## H2-DMb1 Class II histocompatibility antigen, M beta 1 chain, Mus musculus

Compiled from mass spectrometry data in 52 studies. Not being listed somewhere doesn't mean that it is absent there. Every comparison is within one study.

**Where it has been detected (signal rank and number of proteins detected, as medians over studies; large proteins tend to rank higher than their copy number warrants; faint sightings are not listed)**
marginal zone B cells	#530 of 4900 (1 study)
splenic marginal zone B cells	#530 of 4900 (1 study)
spinal cord macrophages	#990 of 8400 (1 study)
activated B cells	#1100 of 7800 (2 studies, 900 to 1200)
splenic red pulp macrophages	#1100 of 6400 (1 study)
spleen B cells	#1300 of 5900 (2 studies, 1200 to 1300)
bone marrow-derived dendritic cells	#940 of 2900 (2 studies, 820 to 1100)
B cells	#1500 of 6000 (1 study)
MutuDC cells	#1600 of 6400 (1 study)
bone marrow-derived dendritic cells (Mus musculus with Murine coronavirus)	#1200 of 2600 (1 study)
subcutaneous white adipose tissue	#2000 of 6900 (2 studies, 510 to 3400)
intestine	#1800 of 5300 (2 studies, 1000 to 2500)
peritoneal exudate cells	#1700 of 4700 (1 study)
cortical thymic epithelial cells	#1400 of 2900 (1 study)
ileum	#2100 of 6100 (1 study)
spleen	#2200 of 6600 (7 studies, 620 to 6100)
alveolar macrophages	#1800 of 4000 (1 study)
small intestine epithelium	#2000 of 4900 (1 study)
large intestine	#2600 of 7300 (1 study)
small intestine	#2600 of 6900 (1 study)
jejunum	#2900 of 7600 (2 studies, 880 to 4900)
peritoneal mast cells	#2400 of 4700 (1 study)
lung	#3600 of 8500 (4 studies, 3300 to 5000)
colon	#3800 of 8200 (4 studies, 2400 to 5000)
colon epithelial cells	#3600 of 6800 (1 study)
AML cells	#3300 of 5600 (1 study)
CD8+ T cells	#4000 of 7700 (1 study)
microglia	#4000 of 7400 (1 study)
gonadal white adipocytes	#4600 of 7600 (1 study)
sciatic nerve	#4600 of 7100 (2 studies, 4500 to 4700)
bone marrow	#4800 of 7600 (2 studies, 3300 to 6300)
visceral adipose tissue	#5500 of 8700 (1 study)
liver	#5900 of 8600 (3 studies, 4800 to 6000)

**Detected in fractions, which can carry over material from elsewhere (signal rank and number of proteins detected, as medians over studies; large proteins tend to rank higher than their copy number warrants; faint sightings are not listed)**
splenic dendritic cells, intracellular compartment	#210 of 1500 (1 study)
splenic dendritic cells, plasma membrane	#310 of 1400 (1 study)
bone marrow-derived dendritic cells, phagosomes	#410 of 2300 (1 study)
bone marrow, membranes	#1600 of 8500 (1 study)

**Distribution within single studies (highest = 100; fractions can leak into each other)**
brain 100, large intestine 72, spleen 54, bone marrow 35, down to lung 32

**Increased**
LPS + IL-4 stimulation vs naive — primary B cells from mouse lymph nodes, activated in culture — 1.6× (n=3)
rapamycin vs no rapamycin, both with anti-IgM + anti-CD40 + IL-4 — primary B cells from mouse lymph nodes, activated in culture — 1.8× (n=3)
LPS and IL-4 (24 h) vs naive — CD19+ B cells sorted from lymph nodes of adult C57BL/6 mice — 2.1× (n=3)
TLR9 ligand added vs none, in Rock1 knockout B cells stimulated with anti-IgM and anti-CD40 — splenic CD23+ B cells from mice, purified and stimulated in vitro — 1.6× (n=4)
anti-CD40 + IL-4 (40 h) vs naive — B cells purified from lymph nodes of adult C57BL/6 mice — 3.3× (n=3)
anti-IgM + IL-4 (40 h) vs naive — B cells purified from lymph nodes of adult C57BL/6 mice — 1.6× (n=3)
CD3/CD28 activation for 48 h vs non-stimulated, empty vector — primary CD4+ T cells from mice transduced with an empty vector — 2.2× (n=4)
liver-specific Uox knockout vs control — kidney of mice with hepatocyte-specific Uox deletion and control mice — 2.3× (n=6)
hepatocyte-specific Atg7 knockout vs control — cytoplasmic fraction of livers from 3-month-old C57BL/6 mice — 6×
IL-4 vs untreated — cultured primary mouse mast cells — 1.8× (n=4)
IgE and IL-4 vs untreated — cultured primary mouse mast cells — 2× (n=4)
IL-4 and IL-33 vs untreated — cultured primary mouse mast cells — 2× (n=4)
IgE, IL-4 and IL-33 vs untreated — cultured primary mouse mast cells — 1.9× (n=4)
treated vs untreated — proximal colon of mice — 1.7× (n=8)
IFN-γ activation vs resting — phagosomes isolated from RAW264.7 mouse macrophages — quantified only in IFN-γ (n=3)

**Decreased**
anti-IgM (40 h) vs naive — B cells purified from lymph nodes of adult C57BL/6 mice — 3.6× (n=3)
anti-IgM + anti-CD40 (40 h) vs naive — B cells purified from lymph nodes of adult C57BL/6 mice — 3.5× (n=3)
Compound 27 Elovl1 inhibitor (7 days) vs vehicle — membrane fraction of bone marrow cells from INR leukemic mice co-cultured with bone marrow endothelial cells — 2.4× (n=3)
FOXK1 overexpression vs empty vector, both activated with CD3/CD28 for 48 h — primary CD4+ T cells from mice transduced with a Foxk1 vector vs primary CD4+ T cells from mice transduced with an empty vector — 2.7× (n=4)
Usp30 knockout vs wild type, IL-2 maintained — in vitro activated cytotoxic T lymphocytes from mouse, maintained in IL-2 — 2.3× (n=4)
Usp30 knockout vs wild type, both restimulated with anti-CD3 for 4.5 h plus cycloheximide — in vitro activated cytotoxic T lymphocytes from mouse, maintained in IL-2 — 2.9× (n=4)
spared nerve injury vs sham surgery, 14 days after — sciatic nerve of 4-week-old male mice — 1.6× (n=6)
imiquimod with vehicle gel vs vehicle gel only — back skin of adult mice — 2.1× (n=6)
cold (5 °C) vs thermoneutral (30 °C), 3 weeks — subcutaneous white adipose tissue of male C57BL/6J mice — 3.8× (n=5)

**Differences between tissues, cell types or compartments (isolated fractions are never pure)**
cTECs vs mTECs — Mus musculus — 1.5× higher (n=3)
sorted mast cells vs total peritoneal exudate cells — Mus musculus — 1.9× lower (n=6)
pDC vs cDC1 — Mus musculus — 4× lower (n=4)
pDC vs cDC2 — Mus musculus — 2× lower (n=4)